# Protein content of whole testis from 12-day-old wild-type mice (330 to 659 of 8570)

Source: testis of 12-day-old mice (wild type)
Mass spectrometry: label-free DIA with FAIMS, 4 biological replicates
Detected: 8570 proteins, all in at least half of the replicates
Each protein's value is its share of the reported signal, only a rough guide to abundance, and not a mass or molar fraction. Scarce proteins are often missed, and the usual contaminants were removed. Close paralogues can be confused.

Heterogeneous nuclear ribonucleoprotein F (Hnrnpf) [0.057%]
Microtubule-associated protein RP/EB family member 1 (Mapre1) [0.057%]
Large ribosomal subunit protein uL24 (Rpl26) [0.057%]
Long-chain-fatty-acid--CoA ligase ACSBG1 (Acsbg1) [0.056%]
Histone deacetylase 1 (Hdac1) [0.056%]
Glutathione S-transferase A2 (Gsta2) [0.056%]
Membrane-associated progesterone receptor component 1 (Pgrmc1) [0.056%]
Collagen alpha-1(I) chain (Col1a1) [0.056%]
ATP synthase F(0) complex subunit e, mitochondrial (Atp5me) [0.056%]
Cold-inducible RNA-binding protein (Cirbp) [0.056%]
Sarcoplasmic/endoplasmic reticulum calcium ATPase 2 (Atp2a2) [0.055%]
Serine/threonine-protein phosphatase 2A catalytic subunit alpha isoform (Ppp2ca) [0.055%]
NAD-dependent malic enzyme, mitochondrial (Me2) [0.055%]
DnaJ homolog subfamily A member 2 (Dnaja2) [0.055%]
Large ribosomal subunit protein P2 (Rplp2) [0.055%]
Actin-related protein 2/3 complex subunit 4 (Arpc4) [0.055%]
DNA replication licensing factor MCM2 (Mcm2) [0.055%]
Far upstream element-binding protein 1 (Fubp1) [0.055%]
Proteasome subunit beta type-2 (Psmb2) [0.055%]
Large ribosomal subunit protein uL22 (Rpl17) [0.055%]
Heterogeneous nuclear ribonucleoprotein A/B (Hnrnpab) [0.054%]
Dihydrolipoyl dehydrogenase, mitochondrial (Dld) [0.054%]
Ran-specific GTPase-activating protein (Ranbp1) [0.054%]
Elongin-B (Elob) [0.054%]
Serine/threonine-protein phosphatase PP1-gamma catalytic subunit (Ppp1cc) [0.054%]
Small nuclear ribonucleoprotein Sm D2 (Snrpd2) [0.054%]
Elongation factor 1-beta (Eef1b) [0.053%]
Endoplasmic reticulum resident protein 44 (Erp44) [0.053%]
Myosin regulatory light chain 12B (Myl12b) [0.053%]
Tyrosine-protein kinase Yes (Yes1) [0.053%]
Prostaglandin reductase 1 (Ptgr1) [0.053%]
Lamina-associated polypeptide 2, isoforms alpha/zeta (Tmpo) [0.053%]
14-3-3 protein gamma (Ywhag) [0.053%]
KH domain-containing, RNA-binding, signal transduction-associated protein 1 (Khdrbs1) [0.053%]
Valine--tRNA ligase (Vars1) [0.052%]
Thioredoxin-dependent peroxide reductase, mitochondrial (Prdx3) [0.052%]
Glycogen phosphorylase, liver form (Pygl) [0.052%]
Thioredoxin-like protein 1 (Txnl1) [0.052%]
DNA damage-binding protein 1 (Ddb1) [0.052%]
Synaptic vesicle membrane protein VAT-1 homolog (Vat1) [0.052%]
Translin (Tsn) [0.052%]
Very-long-chain enoyl-CoA reductase (Tecr) [0.052%]
Ras-related protein Rab-7a (Rab7a) [0.051%]
Proteasome subunit alpha type-3 (Psma3) [0.051%]
Cytochrome b-c1 complex subunit 2, mitochondrial (Uqcrc2) [0.051%]
Histone H2B type 3-B (H2bc26/H2bu2) [0.051%]
DNA topoisomerase 2-alpha (Top2a) [0.051%]
Inositol monophosphatase 1 (Impa1) [0.051%]
RNA-binding protein 8A (Rbm8a) [0.051%]
Transmembrane emp24 domain-containing protein 10 (Tmed10) [0.051%]
Tricarboxylate transport protein, mitochondrial (Slc25a1) [0.051%]
Isocitrate dehydrogenase [NAD] subunit alpha, mitochondrial (Idh3a) [0.05%]
Melanoma-associated antigen B4 (Mageb4) [0.05%]
Cytochrome c oxidase subunit 6B1 (Cox6b1) [0.05%]
DNA replication licensing factor MCM6 (Mcm6) [0.05%]
Cytochrome b-c1 complex subunit Rieske, mitochondrial (Uqcrfs1) [0.05%]
Trifunctional enzyme subunit alpha, mitochondrial (Hadha) [0.05%]
Collagen alpha-1(XVIII) chain (Col18a1) [0.05%]
Basigin (Bsg) [0.05%]
EF-hand domain-containing protein D2 (Efhd2) [0.05%]
ATP-citrate synthase (Acly) [0.049%]
Calcium-regulated heat stable protein 1 (Carhsp1) [0.049%]
SUMO-activating enzyme subunit 1 (Sae1) [0.049%]
Matrin-3 (Matr3) [0.049%]
Adenylyl cyclase-associated protein 1 (Cap1) [0.049%]
Vesicle-associated membrane protein-associated protein A (Vapa) [0.049%]
Lactoylglutathione lyase (Glo1) [0.049%]
DNA replication licensing factor MCM3 (Mcm3) [0.049%]
Large ribosomal subunit protein eL33 (Rpl35a) [0.049%]
2-oxoglutarate dehydrogenase complex component E1 (Ogdh) [0.048%]
N(G),N(G)-dimethylarginine dimethylaminohydrolase 1 (Ddah1) [0.048%]
26S proteasome regulatory subunit 6B (Psmc4) [0.048%]
Proteasome subunit beta type-4 (Psmb4) [0.048%]
Succinate dehydrogenase [ubiquinone] iron-sulfur subunit, mitochondrial (Sdhb) [0.048%]
Isocitrate dehydrogenase [NADP], mitochondrial (Idh2) [0.048%]
Dipeptidase 3 (Dpep3) [0.047%]
Heterogeneous nuclear ribonucleoprotein A0 (Hnrnpa0) [0.047%]
Collagen, type VI, alpha 3 (Col6a3) [0.047%]
Phosphoglycerate kinase 1 (Pgk1) [0.047%]
Tripeptidyl-peptidase 2 (Tpp2) [0.047%]
Glycerol-3-phosphate phosphatase (Pgp) [0.047%]
Band 4.1-like protein 2 (Epb41l2) [0.046%]
Thimet oligopeptidase (Thop1) [0.046%]
Coiled-coil domain-containing protein 6 (Ccdc6) [0.046%]
Alpha-actinin-1 (Actn1) [0.046%]
Large ribosomal subunit protein uL13 (Rpl13a) [0.046%]
Aldo-keto reductase family 1 member A1 (Akr1a1) [0.046%]
Importin subunit beta-1 (Kpnb1) [0.046%]
Heterogeneous nuclear ribonucleoprotein D0 (Hnrnpd) [0.046%]
NADH-cytochrome b5 reductase 3 (Cyb5r3) [0.046%]
Immunoglobulin heavy constant gamma 2B (Ighg2b) [0.046%]
Protein transport protein Sec61 subunit beta (Sec61b) [0.046%]
Dolichyl-diphosphooligosaccharide--protein glycosyltransferase subunit 2 (Rpn2) [0.045%]
Cytosol aminopeptidase (Lap3) [0.045%]
S-adenosylmethionine synthase isoform type-2 (Mat2a) [0.045%]
Collagen alpha-2(VI) chain (Col6a2) [0.045%]
Cellular retinoic acid-binding protein 1 (Crabp1) [0.045%]
26S proteasome regulatory subunit 6A (Psmc3) [0.045%]
Adenosine 5'-monophosphoramidase HINT1 (Hint1) [0.045%]
Trifunctional purine biosynthetic protein adenosine-3 (Gart) [0.045%]
GMP synthase [glutamine-hydrolyzing] (Gmps) [0.045%]
Calcyclin-binding protein (Cacybp) [0.045%]
Succinate--CoA ligase [ADP/GDP-forming] subunit alpha, mitochondrial (Suclg1) [0.045%]
Ras-related protein Rab-8A (Rab8a) [0.044%]
Proteasome subunit alpha type-6 (Psma6) [0.044%]
Phenylalanine--tRNA ligase beta subunit (Farsb) [0.044%]
Peptidyl-prolyl cis-trans isomerase FKBP1A (Fkbp1a) [0.044%]
Coatomer subunit beta' (Copb2) [0.044%]
Mitogen-activated protein kinase 1 (Mapk1) [0.044%]
Stathmin (Stmn1) [0.044%]
Sodium/potassium-transporting ATPase subunit alpha-2 (Atp1a2) [0.044%]
Leucine-rich repeat-containing protein 59 (Lrrc59) [0.044%]
Glutathione S-transferase Mu 5 (Gstm5) [0.044%]
WD repeat-containing protein 1 (Wdr1) [0.044%]
Guanine nucleotide-binding protein G(I)/G(S)/G(T) subunit beta-1 (Gnb1) [0.044%]
Cytochrome b5 (Cyb5a) [0.044%]
Coatomer subunit alpha (Copa) [0.044%]
Heat shock protein beta-1 (Hspb1) [0.043%]
Ubiquitin carboxyl-terminal hydrolase 5 (Usp5) [0.043%]
Eukaryotic translation initiation factor 3 subunit C (Eif3c) [0.043%]
Small nuclear ribonucleoprotein G (Snrpg) [0.043%]
Ubiquitin-conjugating enzyme E2 K (Ube2k) [0.043%]
RNA-splicing ligase RtcB homolog (Rtcb) [0.043%]
Serpin H1 (Serpinh1) [0.043%]
Parathymosin (Ptms) [0.043%]
Dihydrolipoyllysine-residue succinyltransferase component of 2-oxoglutarate dehydrogenase complex, mitochondrial (Dlst) [0.043%]
Proteasome subunit beta type-5 (Psmb5) [0.043%]
U6 snRNA-associated Sm-like protein LSm8 (Lsm8) [0.042%]
Cytochrome c oxidase subunit 6C (Cox6c) [0.042%]
Sodium/potassium-transporting ATPase subunit alpha-1 (Atp1a1) [0.042%]
Myb-binding protein 1A (Mybbp1a) [0.042%]
Fumarate hydratase, mitochondrial (Fh) [0.042%]
Ribonuclease inhibitor (Rnh1) [0.042%]
Prelamin-A/C (Lmna) [0.042%]
SH3 domain-binding glutamic acid-rich-like protein 3 (Sh3bgrl3) [0.042%]
Phosphoglucomutase-1 (Pgm1) [0.041%]
Delta-aminolevulinic acid dehydratase (Alad) [0.041%]
Staphylococcal nuclease domain-containing protein 1 (Snd1) [0.041%]
Interferon-inducible double-stranded RNA-dependent protein kinase activator A (Prkra) [0.041%]
Small COPII coat GTPase SAR1B (Sar1b) [0.041%]
Glucose-6-phosphate isomerase (Gpi) [0.041%]
26S proteasome non-ATPase regulatory subunit 2 (Psmd2) [0.041%]
Tubulin beta-3 chain (Tubb3) [0.041%]
Cell division control protein 42 homolog (Cdc42) [0.041%]
Acetyl-CoA acetyltransferase, cytosolic (Acat2) [0.041%]
Glycylpeptide N-tetradecanoyltransferase 2 (Nmt2) [0.041%]
Fatty acid-binding protein 5 (Fabp5) [0.04%]
4-aminobutyrate aminotransferase, mitochondrial (Abat) [0.04%]
Clusterin (Clu) [0.04%]
Importin-5 (Ipo5) [0.04%]
RNA-binding protein Raly (Raly) [0.04%]
F-actin-capping protein subunit beta (Capzb) [0.04%]
Electron transfer flavoprotein subunit alpha, mitochondrial (Etfa) [0.04%]
Mitochondrial-processing peptidase subunit beta (Pmpcb) [0.039%]
Nucleolar RNA helicase 2 (Ddx21) [0.039%]
Dynamin-1-like protein (Dnm1l) [0.039%]
Retinol-binding protein 1 (Rbp1) [0.039%]
Retinal dehydrogenase 2 (Aldh1a2) [0.039%]
Small ribosomal subunit protein eS28 (Rps28) [0.039%]
Inosine-5'-monophosphate dehydrogenase 2 (Impdh2) [0.039%]
Nucleoside diphosphate kinase A (Nme1) [0.039%]
Microtubule-associated protein 4 (Map4) [0.039%]
Succinate--CoA ligase [ADP-forming] subunit beta, mitochondrial (Sucla2) [0.039%]
Cytochrome b-c1 complex subunit 6, mitochondrial (Uqcrh) [0.039%]
Hypoxanthine-guanine phosphoribosyltransferase (Hprt1) [0.039%]
Nuclear transport factor 2 (Nutf2) [0.039%]
Glutamate dehydrogenase 1, mitochondrial (Glud1) [0.038%]
Large ribosomal subunit protein uL23 (Rpl23a) [0.038%]
Serine--tRNA ligase, cytoplasmic (Sars1) [0.038%]
Procollagen galactosyltransferase 1 (Colgalt1) [0.038%]
Actin-related protein 3 (Actr3) [0.038%]
D-dopachrome decarboxylase (Ddt) [0.038%]
Proteasome subunit alpha type-2 (Psma2) [0.038%]
Electron transfer flavoprotein subunit beta (Etfb) [0.038%]
26S proteasome non-ATPase regulatory subunit 11 (Psmd11) [0.038%]
Enoyl-CoA hydratase, mitochondrial (Echs1) [0.038%]
Peptidyl-prolyl cis-trans isomerase D (Ppid) [0.038%]
MICOS complex subunit Mic60 (Immt) [0.038%]
NADPH:adrenodoxin oxidoreductase, mitochondrial (Fdxr) [0.038%]
m7GpppX diphosphatase (Dcps) [0.038%]
RNA-binding protein FXR2 (Fxr2) [0.038%]
Obg-like ATPase 1 (Ola1) [0.038%]
Transforming protein RhoA (Rhoa) [0.038%]
MAGE family member A13 (Magea13) [0.038%]
Proteasome subunit beta type-3 (Psmb3) [0.038%]
Vacuolar protein sorting-associated protein 35 (Vps35) [0.037%]
Adapter Sh3bgrl (Sh3bgrl) [0.037%]
Probable ATP-dependent RNA helicase DDX6 (Ddx6) [0.037%]
ELAV-like protein 1 (Elavl1) [0.037%]
Adenylate kinase 2, mitochondrial (Ak2) [0.037%]
UV excision repair protein RAD23 homolog B (Rad23b) [0.037%]
DNA replication licensing factor MCM4 (Mcm4) [0.037%]
SUMO-conjugating enzyme UBC9 (Ube2i) [0.037%]
Translationally-controlled tumor protein (Tpt1) [0.037%]
Ubiquitin-conjugating enzyme E2 L3 (Ube2l3) [0.037%]
S-phase kinase-associated protein 1 (Skp1) [0.037%]
Arginine--tRNA ligase, cytoplasmic (Rars1) [0.037%]
Myosin light chain kinase, smooth muscle (Mylk) [0.037%]
UMP-CMP kinase (Cmpk1) [0.037%]
Medium-chain specific acyl-CoA dehydrogenase, mitochondrial (Acadm) [0.037%]
Ras-related protein Ral-A (Rala) [0.037%]
F-actin-capping protein subunit alpha-1 (Capza1) [0.037%]
Tubulin--tyrosine ligase-like protein 12 (Ttll12) [0.037%]
Spectrin alpha chain, non-erythrocytic 1 (Sptan1) [0.036%]
ADP-ribosylation factor 5 (Arf5) [0.036%]
Coatomer subunit delta (Arcn1) [0.036%]
26S proteasome regulatory subunit 4 (Psmc1) [0.036%]
Apoptosis inhibitor 5 (Api5) [0.036%]
Sarcolemmal membrane-associated protein (Slmap) [0.036%]
Ras-related protein Rab-18 (Rab18) [0.036%]
Importin subunit alpha-4 (Kpna3) [0.036%]
Serine/threonine-protein phosphatase 2A activator (Ptpa) [0.036%]
Apoptosis-inducing factor 1, mitochondrial (Aifm1) [0.036%]
Alpha-2-macroglobulin receptor-associated protein (Lrpap1) [0.036%]
ATP-dependent RNA helicase DDX1 (Ddx1) [0.035%]
Talin-1 (Tln1) [0.035%]
Glutathione S-transferase Mu 7 (Gstm7) [0.035%]
cAMP-dependent protein kinase catalytic subunit alpha (Prkaca) [0.035%]
U1 small nuclear ribonucleoprotein 70 kDa (Snrnp70) [0.035%]
Prolyl endopeptidase (Prep) [0.035%]
Glyoxylate reductase/hydroxypyruvate reductase (Grhpr) [0.035%]
Dihydrolipoyllysine-residue acetyltransferase component of pyruvate dehydrogenase complex, mitochondrial (Dlat) [0.035%]
Long-chain specific acyl-CoA dehydrogenase, mitochondrial (Acadl) [0.035%]
Glutamine--tRNA ligase (Qars1) [0.035%]
Exportin-1 (Xpo1) [0.035%]
Polyadenylate-binding protein 2 (Pabpn1) [0.035%]
Profilin-2 (Pfn2) [0.034%]
Ras-related protein Rab-11B (Rab11b) [0.034%]
Serine/arginine-rich splicing factor 6 (Srsf6) [0.034%]
Heterogeneous nuclear ribonucleoprotein U-like protein 2 (Hnrnpul2) [0.034%]
Proteasome subunit alpha type-1 (Psma1) [0.034%]
Non-POU domain-containing octamer-binding protein (Nono) [0.034%]
ATP synthase F(1) complex subunit epsilon, mitochondrial (Atp5f1e) [0.034%]
4-trimethylaminobutyraldehyde dehydrogenase (Aldh9a1) [0.034%]
Serrate RNA effector molecule homolog (Srrt) [0.034%]
Poly [ADP-ribose] polymerase 1 (Parp1) [0.034%]
Splicing factor 3B subunit 1 (Sf3b1) [0.034%]
RNA-binding motif protein, Y chromosome (Rbmy/Rbmyf9) [0.034%]
Proteasome subunit beta type-7 (Psmb7) [0.034%]
Bifunctional phosphoribosylaminoimidazole carboxylase/phosphoribosylaminoimidazole succinocarboxamide synthetase (Paics) [0.034%]
ATPase GET3 (Get3) [0.034%]
Isoleucine--tRNA ligase, cytoplasmic (Iars1) [0.034%]
Protein mago nashi homolog (Magoh) [0.034%]
26S proteasome non-ATPase regulatory subunit 5 (Psmd5) [0.033%]
Putative hydrolase DDAH2 (Ddah2) [0.033%]
Alpha-2-HS-glycoprotein (Ahsg) [0.033%]
Large ribosomal subunit protein eL34 (Rpl34) [0.033%]
Pyruvate carboxylase, mitochondrial (Pc) [0.033%]
Ras-related protein Rab-22A (Rab22a) [0.033%]
Eukaryotic translation initiation factor 5 (Eif5) [0.033%]
Eukaryotic translation initiation factor 2 subunit 3, Y-linked (Eif2s3y) [0.033%]
AP-2 complex subunit beta (Ap2b1) [0.033%]
Ras-related protein Rab-6A (Rab6a) [0.033%]
Aspartate aminotransferase, cytoplasmic (Got1) [0.033%]
Nucleolar protein 56 (Nop56) [0.033%]
Rho GDP-dissociation inhibitor 1 (Arhgdia) [0.033%]
Alpha-1-antitrypsin 1-2 (Serpina1b) [0.033%]
Hepatoma-derived growth factor (Hdgf) [0.033%]
Calumenin (Calu) [0.033%]
Myosin-10 (Myh10) [0.033%]
Adenosine kinase (Adk) [0.033%]
Nuclear ubiquitous casein and cyclin-dependent kinase substrate 1 (Nucks1) [0.033%]
Hypoxia up-regulated protein 1 (Hyou1) [0.033%]
Importin-4 (Ipo4) [0.033%]
Acidic leucine-rich nuclear phosphoprotein 32 family member E (Anp32e) [0.032%]
Enhancer of rudimentary homolog (Erh) [0.032%]
Cytochrome c1, heme protein, mitochondrial (Cyc1) [0.032%]
Peroxiredoxin-4 (Prdx4) [0.032%]
Alcohol dehydrogenase class-3 (Adh5) [0.032%]
Copper transport protein ATOX1 (Atox1) [0.032%]
17S U2 SnRNP complex component HTATSF1 (Htatsf1) [0.032%]
Paraspeckle component 1 (Pspc1) [0.032%]
Glycogen phosphorylase, brain form (Pygb) [0.032%]
Interleukin enhancer-binding factor 2 (Ilf2) [0.032%]
ATP synthase F(1) complex subunit delta, mitochondrial (Atp5f1d) [0.032%]
Lon protease homolog, mitochondrial (Lonp1) [0.032%]
Proteasome activator complex subunit 3 (Psme3) [0.032%]
U6 snRNA-associated Sm-like protein LSm4 (Lsm4) [0.032%]
Glyoxalase domain-containing protein 4 (Glod4) [0.032%]
Histone deacetylase 2 (Hdac2) [0.032%]
DNA replication licensing factor MCM7 (Mcm7) [0.032%]
Myelin expression factor 2 (Myef2) [0.032%]
Macrophage migration inhibitory factor (Mif) [0.032%]
Cytoplasmic dynein 1 heavy chain 1 (Dync1h1) [0.032%]
Nascent polypeptide-associated complex subunit alpha, muscle-specific form (Naca) [0.032%]
Dolichyl-diphosphooligosaccharide--protein glycosyltransferase subunit STT3A (Stt3a) [0.032%]
Triosephosphate isomerase (Tpi1) [0.032%]
Annexin A11 (Anxa11) [0.032%]
Ganglioside GM2 activator (Gm2a) [0.031%]
Leucine--tRNA ligase, cytoplasmic (Lars1) [0.031%]
Phospholipase A-2-activating protein (Plaa) [0.031%]
Chromodomain-helicase-DNA-binding protein 4 (Chd4) [0.031%]
6-phosphogluconolactonase (Pgls) [0.031%]
Protein ERGIC-53 (Lman1) [0.031%]
Bifunctional glutamate/proline--tRNA ligase (Eprs1) [0.031%]
Serine/arginine-rich splicing factor 9 (Srsf9) [0.031%]
Spectrin beta chain, non-erythrocytic 1 (Sptbn1) [0.031%]
Septin-7 (Septin7) [0.031%]
Golgi apparatus protein 1 (Glg1) [0.031%]
Ribonucleoside-diphosphate reductase large subunit (Rrm1) [0.031%]
Heterogeneous nuclear ribonucleoprotein D-like (Hnrnpdl) [0.031%]
Peptidyl-prolyl cis-trans isomerase H (Ppih) [0.031%]
Histidine--tRNA ligase, cytoplasmic (Hars1) [0.031%]
7-methylguanosine phosphate-specific 5'-nucleotidase (Nt5c3b) [0.031%]
Dynamin-2 (Dnm2) [0.031%]
Protein PBDC1 (Pbdc1) [0.031%]
Carboxylesterase 1C (Ces1c) [0.03%]
26S proteasome non-ATPase regulatory subunit 13 (Psmd13) [0.03%]
Dihydropteridine reductase (Qdpr) [0.03%]
Hepatoma-derived growth factor-related protein 2 (Hdgfl2) [0.03%]
Actin, gamma-enteric smooth muscle (Actg2) [0.03%]
Complement C3 (C3) [0.03%]
Leucine-rich PPR motif-containing protein, mitochondrial (Lrpprc) [0.03%]
c-Myc-binding protein (Mycbp) [0.03%]
RuvB-like 2 (Ruvbl2) [0.03%]
Succinate--CoA ligase [GDP-forming] subunit beta, mitochondrial (Suclg2) [0.03%]
DnaJ homolog subfamily B member 11 (Dnajb11) [0.03%]
Proton-activated chloride channel (Pacc1) [0.03%]
Acyl-CoA 6-desaturase (Fads2) [0.03%]
Splicing factor 3B subunit 3 (Sf3b3) [0.03%]
ATPase inhibitor, mitochondrial (Atp5if1) [0.03%]
Putative RNA-binding protein Luc7-like 2 (Luc7l2) [0.03%]
NADH dehydrogenase [ubiquinone] flavoprotein 1, mitochondrial (Ndufv1) [0.03%]
Signal recognition particle 9 kDa protein (Srp9) [0.03%]
AHNAK nucleoprotein (desmoyokin) (Ahnak) [0.03%]
Protein disulfide-isomerase A5 (Pdia5) [0.03%]
AP-1 complex subunit beta-1 (Ap1b1) [0.03%]
Interleukin enhancer-binding factor 3 (Ilf3) [0.03%]
Dihydropyrimidinase-related protein 1 (Crmp1) [0.03%]
Tubulin beta-2A chain (Tubb2a) [0.03%]